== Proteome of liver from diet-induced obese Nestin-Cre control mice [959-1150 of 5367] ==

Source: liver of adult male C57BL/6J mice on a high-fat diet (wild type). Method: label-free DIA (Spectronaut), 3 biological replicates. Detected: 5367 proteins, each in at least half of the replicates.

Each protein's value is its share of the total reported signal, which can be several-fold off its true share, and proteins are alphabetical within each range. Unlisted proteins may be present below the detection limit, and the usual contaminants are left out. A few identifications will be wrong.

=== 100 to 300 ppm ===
gene	protein
Acot8	Acyl-coenzyme A thioesterase 8
Acsm3	Acyl-coenzyme A synthetase ACSM3, mitochondrial
Agpat3	1-acyl-sn-glycerol-3-phosphate acyltransferase gamma
Akr1c13	Aldo-keto reductase family 1 member C13
Arpc1b	Actin-related protein 2/3 complex subunit 1B
Ca1	Carbonic anhydrase 1
Cbr4	3-oxoacyl-[acyl-carrier-protein] reductase
Ccs	Copper chaperone for superoxide dismutase
Cd1d1	Isoform of P11609, Antigen-presenting glycoprotein CD1d1
Chkb	Choline/ethanolamine kinase
Clta	Clathrin light chain A
Dmgdh	Dimethylglycine dehydrogenase, mitochondrial
Eif3l	Eukaryotic translation initiation factor 3 subunit L
Flnb	Filamin-B
Gimap4	GTPase IMAP family member 4
Gja1	Gap junction alpha-1 protein
Gpt2	Alanine aminotransferase 2
Gstm6	Glutathione S-transferase Mu 6
Hal	Histidine ammonia-lyase
Hnrnpf	Heterogeneous nuclear ribonucleoprotein F
Hsd3b3	3 beta-hydroxysteroid dehydrogenase/Delta 5-->4-isomerase type 3
Kpnb1	Importin subunit beta-1
Kras	GTPase KRas
Krt19	Keratin, type I cytoskeletal 19
Ndufb6	NADH dehydrogenase [ubiquinone] 1 beta subcomplex subunit 6
Ndufb7	NADH dehydrogenase [ubiquinone] 1 beta subcomplex subunit 7
Ndufs3	NADH dehydrogenase [ubiquinone] iron-sulfur protein 3, mitochondrial
Oasl1	2'-5'-oligoadenylate synthase-like protein 1
Pex11a	Peroxisomal membrane protein 11A
Pgls	6-phosphogluconolactonase
Pitpna	Phosphatidylinositol transfer protein alpha isoform
Pls1	Plastin-1
Pon3	Serum paraoxonase/lactonase 3
Ppm1a	Protein phosphatase 1A
Preb	Guanine nucleotide-exchange factor SEC12
Psmd8	26S proteasome non-ATPase regulatory subunit 8
Psmd9	26S proteasome non-ATPase regulatory subunit 9
Ptma	Prothymosin alpha
Rab32	Ras-related protein Rab-32
Rbm39	RNA-binding protein 39
Rdh10	Retinol dehydrogenase 10
Rnpep	Aminopeptidase B
Sec22b	Vesicle-trafficking protein SEC22b
Snrpg	Small nuclear ribonucleoprotein G
Tmed10	Transmembrane emp24 domain-containing protein 10
Ttc38	Tetratricopeptide repeat protein 38
Usp10	Ubiquitin carboxyl-terminal hydrolase 10

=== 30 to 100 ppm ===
symbol	protein
Abhd12	Lysophosphatidylserine lipase ABHD12
Acad9	Complex I assembly factor ACAD9, mitochondrial
Acbd5	Acyl-CoA-binding domain-containing protein 5
Acnat1	Acyl-coenzyme A amino acid N-acyltransferase 1
Acot4	Peroxisomal succinyl-coenzyme A thioesterase
Adi1	Acireductone dioxygenase
Agmat	Guanidino acid hydrolase, mitochondrial
Ak4	Adenylate kinase 4, mitochondrial
Akr1c6	Estradiol 17 beta-dehydrogenase 5
Anxa2	Annexin A2
Ap2a1	AP-2 complex subunit alpha-1
Ap2a2	AP-2 complex subunit alpha-2
Apoo	MICOS complex subunit Mic26
Arcn1	Coatomer subunit delta
Arl1	ADP-ribosylation factor-like protein 1
Arpp19	cAMP-regulated phosphoprotein 19
Atl3	Atlastin-3
Auh	Methylglutaconyl-CoA hydratase, mitochondrial
Bcap31	B-cell receptor-associated protein 31
Bckdha	Isoform of P50136, 2-oxoisovalerate dehydrogenase subunit alpha
Btbd17	BTB/POZ domain-containing protein 17
C1qbp	Complement component 1 Q subcomponent-binding protein, mitochondrial
Ccar1	Cell division cycle and apoptosis regulator protein 1
Cdc42	Cell division control protein 42 homolog
Ces1f	Carboxylesterase 1F
Ces2g	Carboxylic ester hydrolase
Cmas	Isoform of Q99KK2, CMP-N-acetylneuraminic acid synthase
Cndp2	Cytosolic non-specific dipeptidase
Col6a1	Collagen alpha-1(VI) chain
Colgalt1	Procollagen galactosyltransferase 1
Cp	Ceruloplasmin
Creg1	Protein CREG1
Cul2	Cullin-2
Cyp2c54	Cytochrome P450 2C54
Cyp4a10	Cytochrome P450 4A10
Dcakd	Dephospho-CoA kinase domain-containing protein
Derl1	Derlin-1
Dhfr	Dihydrofolate reductase
Dhrs7	Dehydrogenase/reductase SDR family member 7
Dnajc3	DnaJ homolog subfamily C member 3
Dpm1	Dolichol-phosphate mannosyltransferase subunit 1
Eif2b1	Translation initiation factor eIF2B subunit alpha
Eif2s1	Eukaryotic translation initiation factor 2 subunit 1
Eif3b	Eukaryotic translation initiation factor 3 subunit B
Eif4e	Eukaryotic translation initiation factor 4E
Endog	Endonuclease G, mitochondrial
Enpep	Glutamyl aminopeptidase
F2	Prothrombin
F5	Coagulation factor V
Fads2	Acyl-CoA 6-desaturase
FAM120A	Constitutive coactivator of PPAR-gamma-like protein 1
Fbp1	Fructose-1,6-bisphosphatase 1
Fcgr2	Low affinity immunoglobulin gamma Fc region receptor II
Fga	Fibrinogen alpha chain
Gad2	Glutamate decarboxylase 2
Gart	Trifunctional purine biosynthetic protein adenosine-3
Gclm	Glutamate--cysteine ligase regulatory subunit
Glt1d1	Glycosyltransferase 1 domain-containing protein 1
Gstm5	Glutathione S-transferase Mu 5
Gys2	Glycogen [starch] synthase, liver
H1-0	Histone H1.0
Hdhd2	Haloacid dehalogenase-like hydrolase domain-containing protein 2
Hspa1b/Hspa1a	Heat shock 70 kDa protein 1B
Iars1	Isoleucine--tRNA ligase, cytoplasmic
Idnk	Probable gluconokinase
Ighg2b	Isoform of P01867, Immunoglobulin heavy constant gamma 2B
Itih2	Inter-alpha-trypsin inhibitor heavy chain H2
Khsrp	Far upstream element-binding protein 2
Lancl1	Glutathione S-transferase LANCL1
Lima1	LIM domain and actin-binding protein 1
Lmf1	Lipase maturation factor 1
Lonp1	Lon protease homolog, mitochondrial
Magt1	Dolichyl-diphosphooligosaccharide--protein glycosyltransferase subunit MAGT1
Map2k2	Dual specificity mitogen-activated protein kinase kinase 2
Matr3	Matrin-3
Memo1	Protein MEMO1
Mlec	Malectin
Mmab	Corrinoid adenosyltransferase MMAB
Mrps28	Small ribosomal subunit protein bS1m
Mtatp8	ATP synthase F(0) complex subunit 8
Mthfs	5-formyltetrahydrofolate cyclo-ligase
Mtx2	Metaxin-2
Mup20	Major urinary protein 20
Mup3	Isoform of P04939, Lipocln_cytosolic_FA-bd_dom domain-containing protein
Mvk	Mevalonate kinase
Myo1b	Isoform of P46735, Myo1b protein
Naca	Nascent polypeptide-associated complex subunit alpha, muscle-specific form
Ndufa2	NADH dehydrogenase [ubiquinone] 1 alpha subcomplex subunit 2
Ndufb11	NADH dehydrogenase [ubiquinone] 1 beta subcomplex subunit 11, mitochondrial
Ndufb2	NADH dehydrogenase [ubiquinone] 1 beta subcomplex subunit 2, mitochondrial
Ndufs8	NADH dehydrogenase [ubiquinone] iron-sulfur protein 8, mitochondrial
Nsfl1c	NSFL1 cofactor p47
Nt5c	5'(3')-deoxyribonucleotidase, cytosolic type
Odr4	Protein odr-4 homolog
Ola1	Obg-like ATPase 1
Oplah	5-oxoprolinase
Pals2	Protein PALS2
Pdcd6ip	Programmed cell death 6-interacting protein
Pdxk	Pyridoxal kinase
Phyhd1	Phytanoyl-CoA dioxygenase domain-containing protein 1
Prelp	Prolargin
Prkacb	cAMP-dependent protein kinase catalytic subunit beta
Prune2	Protein prune homolog 2
Psap	Prosaposin
Psma2	Proteasome subunit alpha type-2
Psmb3	Proteasome subunit beta type-3
Psmd3	26S proteasome non-ATPase regulatory subunit 3
Pts	6-pyruvoyl tetrahydrobiopterin synthase
Pxmp2	Peroxisomal membrane protein 2
Pycr3	Pyrroline-5-carboxylate reductase 3
Rab10	Ras-related protein Rab-10
Rab18	Ras-related protein Rab-18
Rab7a	Ras-related protein Rab-7a
Ralgapb	Ral GTPase-activating protein subunit beta
Rpl13a	Large ribosomal subunit protein uL13
Rpl31	Large ribosomal subunit protein eL31
Rpl36a	Large ribosomal subunit protein eL42
RTRAF	RNA transcription, translation and transport factor protein
Samhd1	Deoxynucleoside triphosphate triphosphohydrolase SAMHD1
Sdf2	Stromal cell-derived factor 2
Serping1	Plasma protease C1 inhibitor
Sfpq	Splicing factor, proline- and glutamine-rich
Sh3gl3	Isoform of Q62421, Endophilin-A3
Slc25a12	Electrogenic aspartate/glutamate antiporter SLC25A12, mitochondrial
Slc25a42	Mitochondrial coenzyme A transporter SLC25A42
Slc7a2	Cationic amino acid transporter 2
Smc5	Isoform of Q8CG46, Structural maintenance of chromosomes protein 5
Snx1	Sorting nexin-1
Snx12	Isoform of O70493, PX domain-containing protein
Sptan1	Isoform of P16546, Spectrin alpha chain, non-erythrocytic 1
Srp9	Signal recognition particle 9 kDa protein
Srsf7	Serine/arginine-rich splicing factor 7
Stt3b	Dolichyl-diphosphooligosaccharide--protein glycosyltransferase subunit STT3B
Tbcel	Tubulin-specific chaperone cofactor E-like protein
Timm44	Mitochondrial import inner membrane translocase subunit TIM44
Tmed4	Transmembrane emp24 domain-containing protein 4
Tor1aip2	Torsin-1A-interacting protein 2
Tpt1	Translationally-controlled tumor protein
Tuba8	Tubulin alpha-8 chain
Tubb5	Tubulin beta-5 chain
Uba5	Ubiquitin-like modifier-activating enzyme 5
Uba7	Ubiquitin-like modifier-activating enzyme 7
Uso1	General vesicular transport factor p115
Vwa5a	von Willebrand factor A domain-containing protein 5A
Ywhab	14-3-3 protein beta/alpha